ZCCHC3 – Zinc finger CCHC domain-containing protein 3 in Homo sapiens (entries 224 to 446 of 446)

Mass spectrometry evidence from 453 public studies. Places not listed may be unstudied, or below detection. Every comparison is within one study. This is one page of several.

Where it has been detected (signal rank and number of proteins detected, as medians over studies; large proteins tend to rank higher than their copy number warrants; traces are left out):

• OCI-AML2 cells; rank 3600 of 5200 (2 studies, 3000 to 4100)
• MM.1S cells; rank 4200 of 7100 (2 studies, 3900 to 4500)
• HFFF2 cells; rank 4100 of 6700 (1 study)
• Merkel cell carcinoma xenograft tumor (Homo sapiens with Mus musculus); rank 5200 of 11000 (1 study)
• Caco-2 cells (Homo sapiens with Severe acute respiratory syndrome coronavirus 2); rank 4000 of 6100 (2 studies, 3300 to 4600)
• A549-ACE2 cells (Homo sapiens with Severe acute respiratory syndrome coronavirus 2); rank 3700 of 5400 (2 studies, 3600 to 3900)
• pancreatic neuroendocrine neoplasm; rank 4200 of 7000 (1 study)
• OE33 cells; rank 3800 of 5500 (1 study)
• RCC4 cells; rank 4100 of 6300 (1 study)
• OVCAR-8 cells; rank 4200 of 6600 (1 study)
• U2OS cells; rank 4500 of 7600 (7 studies, 2500 to 5200)
• colon cancer cells; rank 4000 of 6100 (1 study)
• LNCaP cells; rank 4800 of 8800 (1 study)
• A431 cells; rank 4600 of 8000 (2 studies, 4400 to 4700)
• Caco-2 cells; rank 4300 of 7100 (2 studies, 4100 to 4600)
• peripheral blood leukemia cells; rank 3900 of 5700 (2 studies, 3800 to 4000)
• iPSC-derived astrocytes (Homo sapiens with JC polyomavirus); rank 4500 of 7600 (1 study)
• ovarian tumor; rank 4700 of 8100 (2 studies, 4600 to 4800)
• glioblastoma cells; rank 4400 of 7200 (1 study)
• MIA PaCa-2 cells; rank 4400 of 7000 (1 study)
• mesenchymal stem cells; rank 4500 of 7200 (2 studies, 4400 to 4500)
• placenta barrier model; rank 4500 of 7200 (1 study)
• ovarian clear cell carcinoma cells; rank 4100 of 6100 (1 study)
• germinal vesicle oocytes; rank 4100 of 6000 (1 study)
• umbilical vein endothelial cells; rank 4300 of 6500 (1 study)
• SW1463 cells; rank 4900 of 8600 (1 study)
• HFFF-TERT fibroblasts (Homo sapiens with human cytomegalovirus); rank 4600 of 7300 (1 study)
• trophectoderm-like cells; rank 5000 of 8600 (1 study)
• NCI-H929 cells; rank 5000 of 8500 (1 study)
• SK-MEL-2 cells; rank 4900 of 8000 (1 study)
• PANC-1 cells; rank 5100 of 8500 (2 studies, 4900 to 5300)
• bone marrow mesenchymal stem cells; rank 4700 of 7100 (1 study)
• gastric cancer cell lines; rank 4800 of 7500 (1 study)
• microglia; rank 4800 of 7200 (1 study)
• kidney endothelial cells; rank 5200 of 8500 (1 study)
• fibroblasts (Homo sapiens with Human betaherpesvirus 5); rank 4700 of 6900 (1 study)
• foreskin fibroblasts; rank 4800 of 7200 (1 study)
• lung endothelial cells; rank 5300 of 8500 (1 study)
• SNU-C5 cells (Homo sapiens with Escherichia coli); rank 5400 of 9100 (1 study)
• SNU-C5 cells; rank 5100 of 8000 (1 study)
• HFFF2 cells (Homo sapiens with Human betaherpesvirus 5); rank 4800 of 6800 (1 study)
• IMR-90 cells; rank 5000 of 7500 (1 study)
• SK-MEL-28 cells; rank 6000 of 11000 (1 study)
• BLM cells; rank 5100 of 7700 (1 study)
• NCI-H660 cells; rank 5600 of 9500 (1 study)
• 1BR3-hTERT cells; rank 5000 of 7400 (1 study)
• osteoblasts; rank 4900 of 7100 (1 study)
• Flp-In T-REx 293 cells; rank 5300 of 8300 (1 study)
• urothelial cells; rank 5100 of 7500 (1 study)
• urothelial cells (Homo sapiens with BK polyomavirus); rank 5100 of 7500 (1 study)
• liver endothelial cells; rank 5500 of 8400 (1 study)
• NCI-H1975 cells; rank 5400 of 7900 (1 study)
• blood outgrowth endothelial cells; rank 5600 of 8300 (1 study)
• COR-L24 cells; rank 5800 of 8500 (1 study)
• SEM cells; rank 5700 of 8100 (1 study)
• 1321N1 cells; rank 6600 of 11000 (1 study)

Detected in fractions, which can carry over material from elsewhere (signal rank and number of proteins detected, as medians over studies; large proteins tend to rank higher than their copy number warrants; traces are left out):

• HEK293 cells, polysome fractions 11-20; rank 120 of 2300 (1 study)
• Huh7 cells, polysomes (Homo sapiens with Zika virus); rank 240 of 960 (1 study)
• Huh7 cells, polysomes (Homo sapiens with Poliovirus); rank 260 of 990 (1 study)
• NCI-H358 tumoroids, extracellular matrix extract; rank 420 of 2500 (1 study)
• Huh7 cells, polysomes; rank 280 of 990 (1 study)
• HEK293T cells, SEC61b-positive ER membrane vesicles; rank 380 of 1700 (1 study)
• KU812 cells, RNA-binding proteome; rank 380 of 1400 (1 study)
• HEK293 cells, polysome fractions 9-10; rank 650 of 2900 (1 study)
• kidney organoids, cellular fraction; rank 950 of 4100 (1 study)
• rhabdomyosarcoma cells, membranes; rank 990 of 4500 (1 study)

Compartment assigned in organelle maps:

• nucleus (UniProt gives cytoplasm); U2OS cells, NCI-H1568 cells, NCI-H1975 cells, NCI-H2009 cells, THP-1 cells
• high-density nucleosol, including ribosome; HCC827 cells, MCF7 cells, NCI-H322 cells, U251 cells

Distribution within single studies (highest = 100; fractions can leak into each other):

• soft tissue cancer cell lines 100, haematopoietic and lymphoid cancer cell lines 90, autonomic ganglia cancer cell lines 76, bone cancer cell lines 76, down to kidney cancer cell lines 38
• HCC1187 cells 100, HCC1937 cells 85, HCC1569 cells 76, LCC2 cells 67, down to HCC1954 cells 51
• HCC38 cells 100, CAL-51 cells 95, MDA-MB-157 cells 62, HCC1419 cells 56, down to BT-20 cells 30
• SUM185PE cells 100, HCC1937 cells 39, HCC1599 cells 34, MDA-MB-453 cells 26, down to HCC2157 cells 18
• induced pluripotent stem cells 100, embryoid bodies 93, foreskin fibroblasts 31
• induced pluripotent stem cells 100, RKO cells 41, HT-29 cells 27
• embryoid bodies 100, embryonic stem cells 93, foreskin fibroblasts 54
• embryonic stem cells 100, embryoid bodies 92, foreskin fibroblasts 56
• SET-2 cells 100, NB4 cells 79, ME-1 cells 79, SIG-M5 cells 68, down to ML-2 cells 17
• RPMI-7951 cells 100, A375 cells 94, G-361 cells 76, SH-4 cells 67, down to SK-MEL-1 cells 22
• TT cells 100, KYSE-270 cells 79, COR-L24 cells 36, SU.86.86 cells 2
• induced pluripotent stem cells 100, iPSC-derived endothelial cells 40, HUVEC 17
• HepG2 cells 100, Hep3B cells 33, Huh7 cells 32, HLF cells 21, down to PLC/PRF/5 cells 1
• K562 cells 100, LPS141 cells 77, SK-MEL-147 cells 74, Jurkat cells 57, down to MCF7 cells 21
• HepG2 cells 100, K562 cells 12, RKO cells 6, Jurkat cells 6, down to GAMG cells 1
• A2780 cells 100, IGROV1 cells 81, JHOC-5 cells 46, ES-2 cells 39, down to KURAMOCHI cells 15
• fractions of neural stem cells: cytosol 100, whole 92, nucleus 46
• fractions of HEK293T cells: microsomes 100, REEP5-positive ER membrane vesicles 40, whole 30
• fractions of HEK293T cells: SEC61b-positive ER membrane vesicles 100, microsomes 15, whole 5

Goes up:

• human 22Rv1 prostate cancer cells vs human RWPE-1 benign prostate epithelial cells; 22Rv1 prostate cancer cells vs benign RWPE-1 cells, both in MEM: 1.6x (n=3)
• human A549 cells; influenza A virus infection (18 h) vs mock: 1.6x (n=3)
• adrenal gland tissue from children; adrenocortical tumour vs normal adrenal tissue: 1.8x (n=32)
• human ASC/TERT1 adipose-derived mesenchymal stem cells carrying an empty vector; osteogenic induction for 14 days vs growth medium (day 0), mock control cells: 1.9x (n=3)
• human ASC/TERT1 adipose-derived mesenchymal stem cells carrying a control shRNA vector; osteogenic induction for 14 days vs growth medium (day 0), control shRNA cells: 2x (n=3)
• human C3A hepatocellular carcinoma cells; 3D culture vs 2D culture: 1.6x (n=3)
• human Calu-3 lung adenocarcinoma cells; ancestral SARS-CoV-2 (7 days) vs UV-inactivated ancestral virus: 1.4x (n=3)
• human Calu-3 lung adenocarcinoma cells; ancestral SARS-CoV-2 (7 days) vs not infected: 1.3x (n=3)
• human clear cell renal cell carcinoma (ccRCC) cell line cells; STBD1 siRNA knockdown vs control siRNA: 2.8x (n=3)
• human cultured cells; cysteine vs untreated: 1.6x (n=3)
• human neocortex-derived neuroepithelial stem cell cultures; 120 days of differentiation vs undifferentiated stem cells: 1.6x (n=2)
• human HEK cells with inducible His-tagged SPG7; doxycycline-induced SPG7 E409Q vs uninduced (DMSO): 1.6x (n=5)
• human Hs578T breast cancer cells; CD44 siRNA knockdown vs control: 1.3x (n=3)
• human HT-1080 fibrosarcoma cells; miR-940 overexpression vs control pre-miR transfection: 4x (n=4)
• human Huh7 hepatoma cells; MERS-CoV infection (24 h) vs mock: 1.5x (n=3)
• human induced pluripotent stem cells 201B7 vs human dermal fibroblasts HDF1388 in culture; iPSC 201B7 vs parental dermal fibroblasts: 27x (n=3)
• NP-40-soluble proteins of human K562 cells; heat shock (0 h recovery) vs mock shock: 1.5x (n=3)
• early-stage non-small cell lung cancer tumours; squamous cell carcinoma vs adenocarcinoma: 1.4x (n=32)
• early-stage non-small cell lung cancer tumours; large cell neuroendocrine carcinoma vs adenocarcinoma: 1.7x (n=10)
• IL-2 expanded human MAIT cells isolated from blood and cultured; stimulation (anti-CD3/CD28, IL-12, IL-18, 18 h) vs IL-2 only: 1.5x (n=4)
• human MDA-MB-468 breast cancer cells; CD44 siRNA knockdown vs control: 1.4x (n=3)
• human OCI-Ly8 diffuse large B cell lymphoma cells; DOT1L inhibitor plus EZH2 inhibitor vs DMSO: 1.6x (n=4)
• laser-microdissected cells from formalin-fixed prostate tissue of a patient with signet ring cell carcinoma; signet ring carcinoma cells vs non-cancerous epithelial cells: 2.1x (n=3)
• human RD embryonal rhabdomyosarcoma cells; STAU1 knockdown vs control: 1.9x (n=3)
• human SW620 colorectal adenocarcinoma cells vs human SW480 colorectal adenocarcinoma cells; SW620 vs SW480 cells: 1.3x (n=3)

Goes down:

• BRAF-inhibitor-resistant human A375R melanoma cells selected with PLX4032 vs human A375 melanoma cells; BRAF-inhibitor-resistant A375R vs parental A375, both DMSO-treated: 2.3x (n=4)
• human A549 lung adenocarcinoma cells; bleomycin (60 ug/mL, 72 h) vs DMSO control: 1.6x (n=5)
• brain organoids derived from human induced pluripotent stem cells; prototypic OROV BeAn infection vs mock: 2.6x (n=3)
• surgically resected breast tissue from patients with triple-negative breast cancer; triple-negative breast tumor vs matched adjacent non-tumor tissue: 1.6x (n=9)
• human cerebral organoids derived from stem cells; day 120 vs day 0 of differentiation: 1.6x (n=4)
• 10-week cortical organoids differentiated from human induced pluripotent stem cells vs human induced pluripotent stem cells (UCLiOO017-A-1 line); cortical organoids (IDMA medium) vs undifferentiated iPSCs: 1.5x (n=3)
• 10-week cortical organoids differentiated from human induced pluripotent stem cells vs human induced pluripotent stem cells (UCLiOO017-A-1 line); cortical organoids (BrainPhys medium) vs undifferentiated iPSCs: 1.9x (n=3)
• FACS-sorted erythroid cells from in vitro differentiation of human CD34+ hematopoietic stem and progenitor cells; orthochromatic stage vs polychromatophilic stage: 1.6x (n=4)
• patient-derived GNS166 glioma stem cells cultured as adherent neural stem cell cultures; 5 µM FRB44 vs untreated: 1.8x (n=4)
• patient-derived GNS166 glioma stem cells cultured as adherent neural stem cell cultures; 5 µM FRB56 vs untreated: 2.1x (n=4)
• human HAP1 cells; NUP58 hypomorphic mutant clones vs empty vector control, both early passage: 1.5x (n=3)
• human HEK293 cells grown on glucose medium; Orf9b expression vs mock, in TOM70 knockdown cells: quantified only in TOM70 KD mock (n=4)
• human HEK293 cells; COX6B1 knockout vs wild type: 2.3x (n=3)
• human HEK293 cells; ATP5F1B knockout vs wild type: 1.7x (n=3)
• human HEK293T cells; chronic heat stress 39 °C for 4 days vs 37 °C, wild type: 3x (n=3)
• human HEK293T cells; chronic heat stress 39 °C for 4 days vs 37 °C, Hsp90α knockout: 2x (n=3)
• human HEK293T cells; chronic heat stress 39 °C for 4 days vs 37 °C, Hsp90β knockout: 2.4x (n=3)
• human HEK293T cells; DMAC1 knockout vs wild type: 1.6x (n=3)
• human HT-1080 cells; PSTK knockout vs wild type: 1.7x (n=5)
• polysomes isolated from human Huh7 cells; poliovirus (3 h) vs mock: 2x (n=3)
• human imBMEP-A immortalized bone marrow erythroid progenitor cells; day 7 vs day 0 of differentiation: 4.6x (n=8)
• H9 human embryonic stem cells differentiating into induced neurons by NGN2 induction; day 1 vs day 0 of neuronal differentiation: 1.4x (n=2)
• H9 human embryonic stem cells differentiating into induced neurons by NGN2 induction; day 2 vs day 0 of neuronal differentiation: 1.4x (n=2)
• H9 human embryonic stem cells differentiating into induced neurons by NGN2 induction; day 6 vs day 0 of neuronal differentiation: 1.3x (n=2)
• H9 human embryonic stem cells differentiating into induced neurons by NGN2 induction; day 12 vs day 0 of neuronal differentiation: 1.3x (n=2)
• human iPSC-derived NGN2-induced glial-free excitatory neurons (igNeurons) differentiated from iPSCs; 9 days of differentiation vs undifferentiated iPSCs: 3.3x (n=3)
• human iPSC-derived NGN2-induced glial-free excitatory neurons (igNeurons) differentiated from iPSCs; day 40 neurons vs undifferentiated iPSCs: 2.7x (n=3)
• decellularized extracellular matrix deposited by iPSC-derived cardiac fibroblasts; pro-fibrotic conditions (no bFGF, higher seeding density) vs control (bFGF): 2x (n=3)
• human iPSC-derived cardiomyocytes; day 60 vs day 5 of maturation, wild type: 3.3x (n=3)
• human iPSC-derived endothelial cells vs human induced pluripotent stem cells; iPSC-derived endothelial cells (day 21) vs undifferentiated iPSCs: 2.3x (n=3)
• human induced pluripotent stem cells differentiated into keratinocytes in culture; day 17 of differentiation vs day 0: 1.7x (n=5)
• human NGN3-inducible iPSC-derived neurons (NGN3m line) differentiated in culture; day 5 vs day 0 of doxycycline-induced NGN3 differentiation: 2.2x (n=3)
• human NGN3-inducible iPSC-derived neurons (NGN3m line) differentiated in culture; day 5 vs day 3 of doxycycline-induced NGN3 differentiation: 2x (n=3)
• human iPSC-derived (KOLF2.1J) neurons differentiated for 21 days; HSV-1 (MOI 0.1, 5 days) vs mock infection: 1.6x (n=3)
• RNA-crosslinked protein interphase (OOPS) from human KU812 cells; RUNX1 depletion vs control: 1.5x (n=3)
• human LNCaP cells grown in charcoal-stripped serum medium; 10 nM R1881 vs ethanol vehicle: 1.7x (n=3)
• human MCF10A cells; TGF-β1 (10 days) vs untreated: 1.7x (n=2)
• human MDA-MB-231 breast cancer cells; palbociclib (7 days) vs DMSO, in serum-containing medium: 1.8x (n=2)
• human MDA-MB-231 breast cancer cells; palbociclib (7 days) vs DMSO, serum-free medium for the last 24 h: 1.6x (n=3)
• human MDA-MB-231 triple-negative breast cancer cells; radioresistant vs parental (radiosensitive): 7.1x (n=3)
• human MO3.13 oligodendroglial cell line; PMA vs untreated: 1.6x (n=3)
• human NCI-H2030 lung cancer cells; CDS2 knockout vs control sgRNA: 1.8x (n=4)
• human OE33 oesophageal adenocarcinoma cells; radioresistant OE33R vs parental radiosensitive OE33P: 2.4x (n=4)
• human OVCAR3 ovarian cancer cells; wheldone (1 µM, 24 h) vs DMSO: 1.6x (n=3)
• human PANC-1 pancreatic cancer cells; PRLX-93936 (500 nM, 10 h) vs DMSO: 1.7x (n=3)
• human PaTu-8902 pancreatic cancer cells; 5 uM brequinar (7 days) vs DMSO: 1.4x (n=3)
• human ReNcell neural stem cells differentiated into neurons; day 8 vs day 0 of neuronal induction, 2D culture: 2x (n=2)
• human ReNcell neural stem cells differentiated into neurons; day 18 vs day 0 of neuronal induction, 2D culture: 2.4x (n=2)
• human ReNcell neural stem cells differentiated into neurons; day 3 vs day 0 of neuronal induction, 3D culture: 2.3x (n=2)
• human ReNcell neural stem cells differentiated into neurons; day 8 vs day 0 of neuronal induction, 3D culture: 2.2x (n=2)
• human ReNcell neural stem cells differentiated into neurons; day 18 vs day 0 of neuronal induction, 3D culture: 2x (n=2)
• human induced pluripotent stem cell-derived retinal pigment epithelium monolayers; 48 h after enzymatic dissociation vs undissociated monolayer: 1.4x (n=3)
• human SH-SY5Y neuroblastoma cells; retinoic acid (7 days) vs vehicle: quantified only in vehicle 7 d (n=3)
• human SH-SY5Y neuroblastoma cells; FT671 vs DMSO, undifferentiated: 2.7x (n=3)
• human SH-SY5Y neuroblastoma cells; retinoic acid then retinoic acid plus TPA in 10% FBS for 6 days vs undifferentiated: 1.6x (n=3)
• PMA-differentiated human THP-1 macrophages vs human THP-1 cells; PMA-differentiated M0 macrophages vs undifferentiated THP-1 monocytes: 3.5x (n=3)
• human U251 glioblastoma cells under continuous temozolomide treatment; temozolomide for 6 days vs untreated: 1.9x (n=5)
• human U251 glioblastoma cells under continuous temozolomide treatment; temozolomide for 10 days vs untreated: 1.9x (n=5)
• human U251 glioblastoma cells under continuous temozolomide treatment; temozolomide for 13 days vs untreated: 1.8x (n=5)
• human WI-38 fibroblast cells; aging vs control: 2x

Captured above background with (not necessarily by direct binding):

• TRIM25 co-immunoprecipitations from TRIM25-knockout human 293T cells with doxycycline-inducible TRIM25; wild-type TRIM25 vs no TRIM25 (knockout), 32 h after Sindbis virus infection: 9.9x (n=3)
• streptavidin pull-downs of biotinylated proteins from human Flp-In T-REx 293 cells expressing FLAG-TurboID constructs; FLAG-TurboID-UPF1 vs FLAG-TurboID alone, in SMG7 knockout cells: 4.8x (n=3)
• streptavidin pull-downs of biotinylated proteins from human Flp-In T-REx 293 cells expressing FLAG-TurboID constructs; FLAG-TurboID-UPF1 vs FLAG-TurboID alone, in SMG7 knockout cells with SMG5 knockdown: 4.8x (n=3)
• tagged-bait pull-downs from human Flp-In T-REx 293 cells; ADAR1 p110 wild-type bait vs GFP control bait, no interferon: quantified only in p110 WT untreated (n=3)
• tagged-bait pull-downs from human Flp-In T-REx 293 cells; ADAR1 p150 wild-type bait vs GFP control bait, no interferon: quantified only in p150 WT untreated (n=2)
• tagged-bait pull-downs from human Flp-In T-REx 293 cells; ADAR1 p110 wild-type bait vs GFP control bait, interferon treated: quantified only in p110 WT IFN (n=3)
• tagged-bait pull-downs from human Flp-In T-REx 293 cells; ADAR1 p150 wild-type bait vs GFP control bait, interferon treated: quantified only in p150 WT IFN (n=3)
• anti-IGF2BP3 or control IgG immunoprecipitates from human HCT116 cells; anti-IGF2BP3 pull-down vs control IgG, DMSO vehicle: 36x (n=3)
• anti-IGF2BP3 or control IgG immunoprecipitates from human HCT116 cells; anti-IGF2BP3 pull-down vs control IgG, tunicamycin: 22x (n=3)
• GFP-Trap pull-downs from doxycycline-induced human Flp-In T-REx 293 cells; GFP-FIP200 pull-down vs GFP alone, complete medium: 6.2x (n=3)
• GFP-Trap pull-downs from doxycycline-induced human Flp-In T-REx 293 cells; GFP-FIP200 pull-down vs GFP alone, EBSS starvation for 2 h: 5.1x (n=3)
• streptavidin pull-downs of biotinylated proteins from human HEK293 Flp-In T-REx cells expressing FLAG-TurboID constructs; RNPS1 C-terminal deletion-TurboID vs NLS-TurboID control: 6.9x (n=4)
• streptavidin pull-downs of biotinylated proteins from human HEK293 Flp-In T-REx cells expressing FLAG-TurboID constructs; RNPS1 RRM-TurboID vs NLS-TurboID control: 9.2x (n=4)
• streptavidin pull-downs of biotinylated proteins from human HEK293 DPP9 knockout Flp-In T-REx cells; HA-miniTurboID-DPP9 S730A pull-down vs cells without bait, both with thapsigargin: quantified only in mTB-DPP9 S730A bait (n=2)
• streptavidin pull-downs of biotinylated proteins from human HEK293 Flp-In cells expressing TurboID-RNF10 vs streptavidin pull-downs of biotinylated proteins from human HEK293 Flp-In cells expressing TurboID-eGFP; TurboID-RNF10 (24 h) pull-down vs TurboID-eGFP (6 h induction) pull-down: 2.6x (n=3)
• anti-GFP co-IPs from human HEK293T cells expressing eGFP-tagged proteins; wild-type eGFP-FUS co-IP vs FLAG-eGFP control co-IP: quantified only in WT FUS (n=3)
• anti-GFP co-IPs from human HEK293T cells expressing eGFP-tagged proteins; P525L eGFP-FUS co-IP vs FLAG-eGFP control co-IP: quantified only in P525L FUS (n=3)
• immunoprecipitates from Dicer-knockout HEK293T cells stably expressing FLAG-HA-tagged human DICER; anti-HA DICER IP vs anti-MYC control IP, both mock-infected: quantified only in DICER IP mock (n=3, technical repeats)
• human 293T cells; organic solvent extraction of cross-linked nucleic acid-protein complexes vs total cell lysate: 3.8x (n=3)
• anti-FLAG pull-downs from human HEK293T cells, serum starved for 16 h; FLAG-TTC30B pull-down vs untagged control: quantified only in FLAG-TTC30B (n=6)
• anti-dsRNA antibody pull-downs from RNase T1-treated human HEK293T cell lysate; K1 anti-dsRNA antibody pull-down vs control, after RNase T1 treatment: quantified only in K1 antibody (n=4)
• anti-HA pull-downs from human HEK293T cells transiently expressing HA-tagged proteins; HA-PRRC2B long pull-down vs HA-mCherry control: 4x (n=4)
• lysates of interferon-treated, differentiated HBV-replicating HepG2H1.3 cells, pulled down with streptavidin beads; single-stranded DNA oligomer 034 pull-down vs beads only: quantified only in ssDNA 034 (n=4)
• lysates of interferon-treated, differentiated HBV-replicating HepG2H1.3 cells, pulled down with streptavidin beads; single-stranded DNA oligomer 035 pull-down vs beads only: quantified only in ssDNA 035 (n=4)
• anti-AAK1 immunoprecipitates from human hTERT RPE1 cells; anti-AAK1 IP from wild-type vs AAK1 knockout cells: 5.4x (n=4)
• anti-HA pull-downs from human Huh7.5 hepatoma cells; HA-tagged IGF2BP2 pull-down vs empty-vector control pull-down, mock-infected: quantified only in IGF2BP2 mock (n=5)
• anti-HA pull-downs from human Huh7.5 hepatoma cells; HA-tagged IGF2BP2 pull-down vs empty-vector control pull-down, Zika virus-infected: quantified only in IGF2BP2 ZIKV (n=5)
• streptavidin bead pull-downs from lysate of human INA-6 myeloma cells; probe BG135 pull-down vs control beads: 4x (n=3)
• immunoprecipitates from human induced pluripotent stem cells; anti-FUS IP vs anti-Flag control IP, FUS P525L mutant, arsenite-stressed: quantified only in P525L arsenite FUS IP (n=3)
• centrosome-bait immunoprecipitates from iPSC-derived human neural stem cells (day 15); CEP63 pull-down vs no-antibody control, DMSO-treated: quantified only in CEP63 DMSO (n=4)
• RIME pull-downs from human LNCaP prostate cancer cells; ARNTL pull-down vs IgG, cells treated with enzalutamide for 48 h: quantified only in ARNTL enzalutamide (n=4)
• streptavidin pull-downs from human NB4 promyelocytic leukemia cells differentiated with ATRA for 7 days; BirA-KINDLIN3 vs wild type, both with biotin: 7.6x (n=3)
• streptavidin pull-downs from human NB4 promyelocytic leukemia cells differentiated with ATRA for 7 days; BirA-KINDLIN3 vs wild type, both without added biotin: 3x (n=3)
• RNA-binding protein eRIC pull-downs from cultured patient-derived human osteosarcoma cells; UV crosslinked vs non-crosslinked: 3.7x (n=8)
• pull-downs from human TREx-BCBL1-RTA B cell lymphoma cells latently infected with KSHV; anti-SFPQ pull-down vs IgG pull-down, latent cells: 7.7x (n=2)
• streptavidin pull-downs of APEX-biotinylated proteins from tetracycline-induced human U2OS cells under sodium arsenate stress; G3BP1-APEX vs NES-APEX pull-down, both with QUMA-1 and arsenate stress: 10x (n=4)

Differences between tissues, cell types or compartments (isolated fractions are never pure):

• Homo sapiens; blood outgrowth endothelial cells vs umbilical vein endothelial cells, both untreated: 3.6x lower (n=3)
• Homo sapiens; fibroblasts vs iPSCs: 3.2x lower (n=3)
• Homo sapiens; foreskin fibroblasts vs H9 embryonic stem cells: 1.7x lower (n=3)
• Homo sapiens; foreskin fibroblasts vs HS980 embryonic stem cells: 1.8x lower (n=3)
• human HEK293T cells expressing cleavable epitope-tagged REEP5; microsomes vs cell lysate: 3.2x higher (n=3)
• human HEK293T cells expressing cleavable epitope-tagged SEC61b; microsomes vs cell lysate: 2.8x higher (n=3)
• Homo sapiens; HepG2 cells vs PH5CH hepatocytes: 11x higher (n=3)
• Homo sapiens; HT-29 cells vs iPSCs: 3.5x lower (n=3)
• Homo sapiens; HUVECs vs iPSCs: 5.2x lower (n=3)
• human neural stem cells; nucleus vs whole cell input: 1.8x lower (n=4)
• human neural stem cells; nucleus vs cytosol: 2x lower (n=4)
• Homo sapiens; hSYN1::dTomato+ neurons vs SOX2::EGFP+ progenitors at day 40: 1.5x lower (n=3)
• Homo sapiens; RKO cells vs iPSCs: 2.4x lower (n=3)

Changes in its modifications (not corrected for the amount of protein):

• T3 phosphorylation (Q9NUD5): human PANC-1 pancreatic carcinoma cells; vvDD-IL2 vaccinia virus infection vs mock: 5.8x higher (n=4)